## PTEN2A (Phosphatidylinositol 3,4,5-trisphosphate 3-phosphatase and protein-tyrosine-phosphatase PTEN2A) in Arabidopsis thaliana

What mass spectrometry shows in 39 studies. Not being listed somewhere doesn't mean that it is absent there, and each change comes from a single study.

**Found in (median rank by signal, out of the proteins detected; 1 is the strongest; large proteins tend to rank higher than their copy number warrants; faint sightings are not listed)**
- seed [rank 1300 of 7800 (1 study)]
- root [rank 1800 of 5700 (6 studies, 1300 to 2600)]
- leaf epidermis [rank 1500 of 3700 (1 study)]
- leaf epidermis (Arabidopsis thaliana with Fusarium graminearum) [rank 1700 of 3600 (1 study)]
- mature pollen [rank 1700 of 3700 (1 study)]
- cell suspension culture [rank 2000 of 4800 (1 study)]
- rosette [rank 1800 of 4000 (2 studies, 1500 to 2100)]
- embryo [rank 1300 of 1900 (1 study)]
- dry seed [rank 1500 of 2800 (1 study)]
- seedling [rank 2200 of 5000 (9 studies, middle half 1900 to 2500)]
- cultured cells [rank 2200 of 5100 (2 studies, 1900 to 2400)]
- shoot [rank 2100 of 4400 (5 studies, 610 to 3700)]
- leaf [rank 1800 of 3100 (5 studies, 1400 to 2300)]
- whole plant [rank 2400 of 4600 (5 studies, 2000 to 3200)]

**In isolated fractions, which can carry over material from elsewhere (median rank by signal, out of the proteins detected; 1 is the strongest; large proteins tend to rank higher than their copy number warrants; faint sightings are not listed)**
- seed, monosomes [rank 1300 of 6300 (1 study)]
- seed, polysomes [rank 1500 of 5300 (1 study)]

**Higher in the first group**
- leaves of 28-day-old Arabidopsis thaliana plants | pNHP1 line vs wild type | 1.8x (n=3)
- leaves of 28-day-old Arabidopsis thaliana plants | pNHP2 line vs wild type | 1.6x (n=3)
- seeds of Arabidopsis thaliana accession Cvi-0 vs seeds of Arabidopsis thaliana accession Col-0 | Cvi-0 vs Col-0, imbibed seeds, polysomal fraction | 2.7x (n=3)
- Arabidopsis thaliana plants | carbon starvation vs control with carbon, in atg5 knockout | 1.5x (n=4)

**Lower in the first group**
- seeds of Arabidopsis thaliana accession Col-0 | imbibed (48 h) vs freshly harvested seeds, polysomal fraction | 2.5x (n=3)
- whole seedlings of Arabidopsis thaliana Col-0 grown 3 days in the dark | 24 h white light vs 0 h (etiolated) | 1.6x (n=3)
- whole seedlings of Arabidopsis thaliana Col-0 grown 3 days in the dark | 48 h white light vs 0 h (etiolated) | 2.6x (n=3)
- whole seedlings of Arabidopsis thaliana Col-0 grown 3 days in the dark | 72 h white light vs 0 h (etiolated) | 1.9x (n=3)
- whole seedlings of Arabidopsis thaliana Col-0 grown 3 days in the dark | 96 h white light vs 0 h (etiolated) | 1.7x (n=3)
- Arabidopsis thaliana Col-0 plants | carbon starvation vs control with carbon | 1.6x (n=4)
- Arabidopsis thaliana Col-0 plants | nitrogen starvation vs control with nitrogen | 2.7x (n=4)
- Arabidopsis thaliana plants | nitrogen starvation vs control with nitrogen, in atg5 knockout | 5.2x (n=4)
- Arabidopsis thaliana plants | nitrogen starvation vs control with nitrogen, in atg7 knockout | 8.4x (n=4)
- Arabidopsis thaliana plants | nitrogen starvation vs control with nitrogen, in atg8 nine-gene mutant | 5.5x (n=4)

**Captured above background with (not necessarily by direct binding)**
- streptavidin-enriched biotinylated proteins from aerial parts of estradiol-induced transgenic Arabidopsis thaliana plants | MKK1-TurboID pull-down vs TurboID alone | 3x (n=3)
- streptavidin pull-downs from 5-day-old Arabidopsis thaliana seedlings | nuclear TurboID-YFP-NLS vs wild type, both with 50 µM biotin for 3 h | 2x (n=3)